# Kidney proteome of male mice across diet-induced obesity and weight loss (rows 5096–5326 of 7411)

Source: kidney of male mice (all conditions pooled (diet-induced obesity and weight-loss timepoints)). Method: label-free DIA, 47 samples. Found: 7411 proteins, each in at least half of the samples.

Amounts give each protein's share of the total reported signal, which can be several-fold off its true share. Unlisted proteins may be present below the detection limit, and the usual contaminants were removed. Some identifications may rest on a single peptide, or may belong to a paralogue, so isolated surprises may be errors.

| gene | accession | name | share (ppm) |
| --- | --- | --- | --- |
| Qsox1 | Q8BND5 | Sulfhydryl oxidase 1 | 7.2 |
| Naa40 | Q8VE10 | N-alpha-acetyltransferase 40 | 7.2 |
| Psmb11 | Q8BG41 | Proteasome subunit beta type-11 | 7.2 |
| Ypel5 | P62700 | Protein yippee-like 5 | 7.2 |
| Shkbp1/Kctd3 | Q6P7W2 | SH3KBP1-binding protein 1 | 7.2 |
| Pdcd11 | Q6NS46 | Protein RRP5 homolog | 7.2 |
| Atpaf2 | Q91YY4 | ATP synthase mitochondrial F1 complex assembly factor 2 | 7.2 |
| Nrf1 | Q9WU00 | Nuclear respiratory factor 1 | 7.2 |
| Wipi1 | Q8R3E3 | WD repeat domain phosphoinositide-interacting protein 1 | 7.2 |
| Bsdc1 | Q80Y55 | BSD domain-containing protein 1 | 7.2 |
| Tmub1 | Q9JMG3 | Transmembrane and ubiquitin-like domain-containing protein 1 | 7.2 |
| P01630 | P01630 | Ig kappa chain V-II region 7S34.1 | 7.2 |
| Sh3bp5 | Q9Z131 | SH3 domain-binding protein 5 | 7.2 |
| Nufip2 | Q5F2E7 | FMR1-interacting protein NUFIP2 | 7.2 |
| Kif1a | P33173 | Kinesin-like protein KIF1A | 7.2 |
| Nosip | Q9D6T0 | Nitric oxide synthase-interacting protein | 7.2 |
| Prnp | P04925 | Major prion protein | 7.2 |
| Commd5 | Q8R395 | COMM domain-containing protein 5 | 7.2 |
| Rps6kb1 | Q8BSK8 | Ribosomal protein S6 kinase beta-1 | 7.2 |
| Ric8a | Q3TIR3 | Chaperone Ric-8A | 7.2 |
| Pltp | P55065 | Phospholipid transfer protein | 7.2 |
| Fam241b | Q9D882 | Protein FAM241B | 7.2 |
| Sult1a1 | P52840 | Sulfotransferase 1A1 | 7.1 |
| Pdgfrb | P05622 | Platelet-derived growth factor receptor beta | 7.1 |
| Radx | Q8C779 | RPA-related protein RADX | 7.1 |
| Cnot3 | Q8K0V4 | CCR4-NOT transcription complex subunit 3 | 7.1 |
| Cbfb | Q08024 | Core-binding factor subunit beta | 7.1 |
| Map4k3 | Q99JP0 | Mitogen-activated protein kinase kinase kinase kinase 3 | 7.1 |
| Mul1 | Q8VCM5 | Mitochondrial ubiquitin ligase activator of NFKB 1 | 7.1 |
| Msrb1 | Q9JLC3 | Methionine-R-sulfoxide reductase B1 | 7.1 |
| Smad4 | P97471 | Mothers against decapentaplegic homolog 4 | 7.1 |
| Exosc5 | Q9CRA8 | Exosome complex component RRP46 | 7.1 |
| Slc19a3 | Q99PL8 | Thiamine transporter 2 | 7.1 |
| Magi1 | Q6RHR9 | Membrane-associated guanylate kinase, WW and PDZ domain-containing protein 1 | 7.1 |
| Apob | E9Q414 | Apolipoprotein B-100 | 7.1 |
| Rab33b | O35963 | Ras-related protein Rab-33B | 7.1 |
| Ctdspl | P58465 | CTD small phosphatase-like protein | 7.1 |
| Cmah | Q61419 | Cytidine monophosphate-N-acetylneuraminic acid hydroxylase | 7.1 |
| Meak7 | Q8K0P3 | MTOR-associated protein MEAK7 | 7.1 |
| Abcc6 | Q9R1S7 | ATP-binding cassette sub-family C member 6 | 7.1 |
| Glipr2 | Q9CYL5 | Golgi-associated plant pathogenesis-related protein 1 | 7.1 |
| Spg21 | Q9CQC8 | Maspardin | 7.1 |
| Sergef | Q80YD6 | Secretion-regulating guanine nucleotide exchange factor | 7.1 |
| Crb3 | Q8QZT4 | Protein crumbs homolog 3 | 7.1 |
| Cldn1 | O88551 | Claudin-1 | 7.1 |
| Mad2l1 | Q9Z1B5 | Mitotic spindle assembly checkpoint protein MAD2A | 7.1 |
| Tspan7 | Q62283 | Tetraspanin-7 | 7.1 |
| Qrich1 | Q3UA37 | Transcriptional regulator QRICH1 | 7.1 |
| Bag3 | Q9JLV1 | BAG family molecular chaperone regulator 3 | 7.1 |
| Ift122 | Q6NWV3 | Intraflagellar transport protein 122 homolog | 7 |
| Sh3yl1 | O08641 | SH3 domain-containing YSC84-like protein 1 | 7 |
| Mrm2 | Q9CPY0 | rRNA methyltransferase 2, mitochondrial | 7 |
| Cd14 | P10810 | Monocyte differentiation antigen CD14 | 7 |
| Zhx3 | Q8C0Q2 | Zinc fingers and homeoboxes protein 3 | 7 |
| Gtpbp10 | Q8K013 | GTP-binding protein 10 | 7 |
| Taok1 | Q5F2E8 | Serine/threonine-protein kinase TAO1 | 7 |
| Als2 | Q920R0 | Alsin | 7 |
| Tmem209 | Q8BRG8 | Transmembrane protein 209 | 7 |
| Lifr | P42703 | Leukemia inhibitory factor receptor | 7 |
| Ints11 | Q9CWS4 | Integrator complex subunit 11 | 7 |
| Zfand1 | Q8BFR6 | AN1-type zinc finger protein 1 | 7 |
| Ap4m1 | Q9JKC7 | AP-4 complex subunit mu-1 | 7 |
| Bst1 | Q64277 | ADP-ribosyl cyclase/cyclic ADP-ribose hydrolase 2 | 7 |
| Pdcl | Q9DBX2 | Phosducin-like protein | 7 |
| Ctdnep1 | Q3TP92 | CTD nuclear envelope phosphatase 1 | 7 |
| Ppfia2 | Q8BSS9 | Liprin-alpha-2 | 7 |
| Plekha1 | Q8BUL6 | Pleckstrin homology domain-containing family A member 1 | 7 |
| Ntmt1 | Q8R2U4 | N-terminal Xaa-Pro-Lys N-methyltransferase 1 | 7 |
| Ctcf | Q61164 | Transcriptional repressor CTCF | 7 |
| Arsa | P50428 | Arylsulfatase A | 7 |
| Fras1 | Q80T14 | Extracellular matrix organizing protein FRAS1 | 7 |
| Tapt1 | Q4VBD2 | Transmembrane anterior posterior transformation protein 1 | 7 |
| S100a8 | P27005 | Protein S100-A8 | 7 |
| Rabgef1 | Q9JM13 | Rab5 GDP/GTP exchange factor | 7 |
| Lrch1 | P62046 | Leucine-rich repeat and calponin homology domain-containing protein 1 | 7 |
| Nfkbib | Q60778 | NF-kappa-B inhibitor beta | 7 |
| Vrk1 | Q80X41 | Serine/threonine-protein kinase VRK1 | 7 |
| Nhsl3 | A2A7S8 | NHS-like protein 3 | 7 |
| Irgq | Q8VIM9 | Immunity-related GTPase family Q protein | 7 |
| Ccdc134 | Q8C7V8 | Coiled-coil domain-containing protein 134 | 7 |
| Cdc40 | Q9DC48 | Pre-mRNA-processing factor 17 | 6.9 |
| Atg4a | Q8C9S8 | Cysteine protease ATG4A | 6.9 |
| Serpina6 | Q06770 | Corticosteroid-binding globulin | 6.9 |
| Psmg3 | Q9CZH3 | Proteasome assembly chaperone 3 | 6.9 |
| Plpp2 | Q9DAX2 | Phospholipid phosphatase 2 | 6.9 |
| Mbnl2 | Q8C181 | Muscleblind-like protein 2 | 6.9 |
| Setd7 | Q8VHL1 | Histone-lysine N-methyltransferase SETD7 | 6.9 |
| Pkp3 | Q9QY23 | Plakophilin-3 | 6.9 |
| Med25 | Q8VCB2 | Mediator of RNA polymerase II transcription subunit 25 | 6.9 |
| Stk3 | Q9JI10 | Serine/threonine-protein kinase 3 | 6.9 |
| Selenop | P70274 | Selenoprotein P | 6.9 |
| Ubac1 | Q8VDI7 | Ubiquitin-associated domain-containing protein 1 | 6.9 |
| Fbxw11 | Q5SRY7 | F-box/WD repeat-containing protein 11 | 6.9 |
| Tmem141 | A2AJB2 | Transmembrane protein 141 | 6.9 |
| Polg2 | Q9QZM2 | DNA polymerase subunit gamma-2 | 6.9 |
| Wdr33 | Q8K4P0 | pre-mRNA 3' end processing protein WDR33 | 6.9 |
| Tmem53 | Q9D0Z3 | Transmembrane protein 53 | 6.9 |
| Rbsn | Q80Y56 | Rabenosyn-5 | 6.9 |
| Tmem72 | Q8C3K5 | Transmembrane protein 72 | 6.9 |
| Bcl2 | P10417 | Apoptosis regulator Bcl-2 | 6.9 |
| Q9CWB7 | Q9CWB7 | Glutaredoxin-like protein C5orf63 homolog | 6.9 |
| F13a1 | Q8BH61 | Coagulation factor XIII A chain | 6.9 |
| Ppp2r5b | Q6PD28 | Serine/threonine-protein phosphatase 2A 56 kDa regulatory subunit beta isoform | 6.9 |
| Q8BN57 | Q8BN57 | Protein C3orf33 homolog | 6.9 |
| Poglut3 | G5E897 | Protein O-glucosyltransferase 3 | 6.9 |
| Gorasp1 | Q91X51 | Golgi reassembly-stacking protein 1 | 6.9 |
| Itgb6 | Q9Z0T9 | Integrin beta-6 | 6.9 |
| Arl15 | Q8BGR6 | ADP-ribosylation factor-like protein 15 | 6.9 |
| Nkiras2 | Q9CR56 | NF-kappa-B inhibitor-interacting Ras-like protein 2 | 6.9 |
| Scaf8 | Q6DID3 | SR-related and CTD-associated factor 8 | 6.9 |
| Thoc5 | Q8BKT7 | THO complex subunit 5 homolog | 6.9 |
| Arid1b | E9Q4N7 | AT-rich interactive domain-containing protein 1B | 6.9 |
| Aldh3b1 | Q80VQ0 | Aldehyde dehydrogenase family 3 member B1 | 6.9 |
| Ahctf1 | Q8CJF7 | Protein ELYS | 6.9 |
| Plod2 | Q9R0B9 | Procollagen-lysine,2-oxoglutarate 5-dioxygenase 2 | 6.9 |
| Idnk | Q8R0J8 | Probable gluconokinase | 6.9 |
| Slc9a8 | Q8R4D1 | Sodium/hydrogen exchanger 8 | 6.9 |
| Serinc1 | Q9QZI8 | Serine incorporator 1 | 6.9 |
| Trmt2a | Q8BNV1 | tRNA (uracil-5-)-methyltransferase homolog A | 6.9 |
| Zmat2 | Q9CPW7 | Zinc finger matrin-type protein 2 | 6.9 |
| Gpkow | Q56A08 | G-patch domain and KOW motifs-containing protein | 6.8 |
| Ppp1r12c | Q3UMT1 | Protein phosphatase 1 regulatory subunit 12C | 6.8 |
| Parp9 | Q8CAS9 | Protein mono-ADP-ribosyltransferase PARP9 | 6.8 |
| Ttc9c | Q810A3 | Tetratricopeptide repeat protein 9C | 6.8 |
| Lipe | P54310 | Hormone-sensitive lipase | 6.8 |
| Ndc1 | Q8VCB1 | Nucleoporin NDC1 | 6.8 |
| Rbm27 | Q5SFM8 | RNA-binding protein 27 | 6.8 |
| Tfb2m | Q3TL26 | Dimethyladenosine transferase 2, mitochondrial | 6.8 |
| Cdk7 | Q03147 | Cyclin-dependent kinase 7 | 6.8 |
| Tm7sf2 | Q71KT5 | Delta(14)-sterol reductase TM7SF2 | 6.8 |
| Man1a2 | P39098 | Mannosyl-oligosaccharide 1,2-alpha-mannosidase IB | 6.8 |
| Zcchc8 | Q9CYA6 | Zinc finger CCHC domain-containing protein 8 | 6.8 |
| Arid1a | A2BH40 | AT-rich interactive domain-containing protein 1A | 6.8 |
| Cwc22 | Q8C5N3 | Pre-mRNA-splicing factor CWC22 homolog | 6.8 |
| Plrg1 | Q922V4 | Pleiotropic regulator 1 | 6.8 |
| Nrm | Q8VC65 | Nurim | 6.8 |
| Alkbh7 | Q9D6Z0 | Alpha-ketoglutarate-dependent dioxygenase alkB homolog 7, mitochondrial | 6.8 |
| Sgk3 | Q9ERE3 | Serine/threonine-protein kinase Sgk3 | 6.8 |
| Ttc7b | E9Q6P5 | Tetratricopeptide repeat protein 7B | 6.8 |
| Fam83h | Q148V8 | Protein FAM83H | 6.8 |
| Odad2 | B2RY50 | Outer dynein arm-docking complex subunit 2 | 6.8 |
| Ciao2b | Q9D187 | Cytosolic iron-sulfur assembly component 2B | 6.8 |
| Irf2bpl | Q8K3X4 | Probable E3 ubiquitin-protein ligase IRF2BPL | 6.7 |
| Aif1 | O70200 | Allograft inflammatory factor 1 | 6.7 |
| Q8C3W1 | Q8C3W1 | Uncharacterized protein C1orf198 homolog | 6.7 |
| Nol3 | Q9D1X0 | Nucleolar protein 3 | 6.7 |
| Slc25a26 | Q5U680 | Mitochondrial S-adenosylmethionine carrier protein | 6.7 |
| Pnpla3 | Q91WW7 | 1-acylglycerol-3-phosphate O-acyltransferase Pnpla3 | 6.7 |
| Xirp2 | Q4U4S6 | Xin actin-binding repeat-containing protein 2 | 6.7 |
| Rnf40 | Q3U319 | E3 ubiquitin-protein ligase BRE1B | 6.7 |
| Casp7 | P97864 | Caspase-7 | 6.7 |
| Sec16b | Q91XT4 | Protein transport protein Sec16B | 6.7 |
| Plod1 | Q9R0E2 | Procollagen-lysine,2-oxoglutarate 5-dioxygenase 1 | 6.7 |
| Slc25a31 | Q3V132 | ADP/ATP translocase 4 | 6.7 |
| Dph2 | Q9CR25 | 2-(3-amino-3-carboxypropyl)histidine synthase subunit 2 | 6.7 |
| Mki67 | E9PVX6 | Proliferation marker protein Ki-67 | 6.7 |
| Mkrn2 | Q9ERV1 | E3 ubiquitin-protein ligase makorin-2 | 6.7 |
| Rcn1 | Q05186 | Reticulocalbin-1 | 6.7 |
| Hspa13 | Q8BM72 | Heat shock 70 kDa protein 13 | 6.7 |
| Raver1 | Q9CW46 | Ribonucleoprotein PTB-binding 1 | 6.6 |
| Cdk16 | Q04735 | Cyclin-dependent kinase 16 | 6.6 |
| Arb2a | Q3TNH5 | Cotranscriptional regulator ARB2A | 6.6 |
| Hps5 | P59438 | BLOC-2 complex member HPS5 | 6.6 |
| Gfod2 | Q9CYH5 | Glucose-fructose oxidoreductase domain-containing protein 2 | 6.6 |
| Ylpm1 | Q9R0I7 | YLP motif-containing protein 1 | 6.6 |
| Rap2a | Q80ZJ1 | Ras-related protein Rap-2a | 6.6 |
| Fgd1 | P52734 | FYVE, RhoGEF and PH domain-containing protein 1 | 6.6 |
| Ctrb1 | Q9CR35 | Chymotrypsinogen B | 6.6 |
| Ngp | O08692 | Neutrophilic granule protein | 6.6 |
| Svil | Q8K4L3 | Supervillin | 6.6 |
| Epn2 | Q8CHU3 | Epsin-2 | 6.6 |
| Dph5 | Q9CWQ0 | Diphthine methyl ester synthase | 6.6 |
| Cep135 | Q6P5D4 | Centrosomal protein of 135 kDa | 6.6 |
| Tdrd7 | Q8K1H1 | Tudor domain-containing protein 7 | 6.6 |
| Spink1 | P09036 | Serine protease inhibitor Kazal-type 1 | 6.6 |
| Phlda2 | O08969 | Pleckstrin homology-like domain family A member 2 | 6.6 |
| Prkg1 | P0C605 | cGMP-dependent protein kinase 1 | 6.6 |
| Akap13 | E9Q394 | A-kinase anchor protein 13 | 6.6 |
| Senp3 | Q9EP97 | Sentrin-specific protease 3 | 6.5 |
| Crb2 | Q80YA8 | Protein crumbs homolog 2 | 6.5 |
| Amy2a5 | P00688 | Pancreatic alpha-amylase 2a5 | 6.5 |
| Ppp2r2d | Q925E7 | Serine/threonine-protein phosphatase 2A 55 kDa regulatory subunit B delta isoform | 6.5 |
| Htatsf1 | Q8BGC0 | 17S U2 SnRNP complex component HTATSF1 | 6.5 |
| Tbc1d4 | Q8BYJ6 | TBC1 domain family member 4 | 6.5 |
| Dnajc9 | Q91WN1 | DnaJ homolog subfamily C member 9 | 6.5 |
| Larp7 | Q05CL8 | La-related protein 7 | 6.5 |
| Ptk7 | Q8BKG3 | Inactive tyrosine-protein kinase 7 | 6.5 |
| Klc1 | O88447 | Kinesin light chain 1 | 6.5 |
| Nos1ap | Q9D3A8 | Carboxyl-terminal PDZ ligand of neuronal nitric oxide synthase protein | 6.5 |
| Pofut2 | Q8VHI3 | GDP-fucose protein O-fucosyltransferase 2 | 6.5 |
| F12 | Q80YC5 | Coagulation factor XII | 6.5 |
| Sts | P50427 | Steryl-sulfatase | 6.5 |
| Tbl1xr1 | Q8BHJ5 | F-box-like/WD repeat-containing protein TBL1XR1 | 6.5 |
| Epb41l4b | Q9JMC8 | Band 4.1-like protein 4B | 6.5 |
| Gatad2b | Q8VHR5 | Transcriptional repressor p66-beta | 6.5 |
| Coch | Q62507 | Cochlin | 6.5 |
| P4ha2 | Q60716 | Prolyl 4-hydroxylase subunit alpha-2 | 6.5 |
| Ceacam1 | P31809 | Cell adhesion molecule CEACAM1 | 6.5 |
| Tuba1c | P68373 | Tubulin alpha-1C chain | 6.5 |
| Vwa1 | Q8R2Z5 | von Willebrand factor A domain-containing protein 1 | 6.5 |
| Naa30 | Q8CES0 | N-alpha-acetyltransferase 30 | 6.5 |
| Misp | Q9D279 | Mitotic interactor and substrate of PLK1 | 6.5 |
| Thbs4 | Q9Z1T2 | Thrombospondin-4 | 6.5 |
| Septin10 | Q8C650 | Septin-10 | 6.4 |
| Pcif1 | P59114 | mRNA (2'-O-methyladenosine-N(6)-)-methyltransferase | 6.4 |
| Ccdc12 | Q8R344 | Coiled-coil domain-containing protein 12 | 6.4 |
| Znrf2 | Q71FD5 | E3 ubiquitin-protein ligase ZNRF2 | 6.4 |
| Cnot11 | Q9CWN7 | CCR4-NOT transcription complex subunit 11 | 6.4 |
| Prkcb | P68404 | Protein kinase C beta type | 6.4 |
| Npr1 | P18293 | Atrial natriuretic peptide receptor 1 | 6.4 |
| Adgrl2 | Q8JZZ7 | Adhesion G protein-coupled receptor L2 | 6.4 |
| Tmem230 | Q8CIB6 | Transmembrane protein 230 | 6.4 |
| Map3k4 | O08648 | Mitogen-activated protein kinase kinase kinase 4 | 6.4 |
| Osbpl5 | Q9ER64 | Oxysterol-binding protein-related protein 5 | 6.4 |
| Myo5a | Q99104 | Unconventional myosin-Va | 6.4 |
| Ranbp10 | Q6VN19 | Ran-binding protein 10 | 6.4 |
| Lpcat1 | Q3TFD2 | Lysophosphatidylcholine acyltransferase 1 | 6.4 |
| Sort1 | Q6PHU5 | Sortilin | 6.4 |
| Stim2 | P83093 | Stromal interaction molecule 2 | 6.4 |
| Stmn4 | P63042 | Stathmin-4 | 6.4 |
| Usp30 | Q3UN04 | Ubiquitin carboxyl-terminal hydrolase 30 | 6.4 |
| Ccdc38 | Q8CDN8 | Coiled-coil domain-containing protein 38 | 6.4 |
| Grb7 | Q03160 | Growth factor receptor-bound protein 7 | 6.3 |
| Edem3 | Q2HXL6 | ER degradation-enhancing alpha-mannosidase-like protein 3 | 6.3 |
| Pak1ip1 | Q9DCE5 | p21-activated protein kinase-interacting protein 1 | 6.3 |
| Ptprm | P28828 | Receptor-type tyrosine-protein phosphatase mu | 6.3 |
| Aph1a | Q8BVF7 | Gamma-secretase subunit APH-1A | 6.3 |
| Dipk1a | Q9D6I7 | Divergent protein kinase domain 1A | 6.3 |
| Thbd | P15306 | Thrombomodulin | 6.3 |
| Mvb12a | Q78HU3 | Multivesicular body subunit 12A | 6.3 |
| Slc16a2 | O70324 | Monocarboxylate transporter 8 | 6.3 |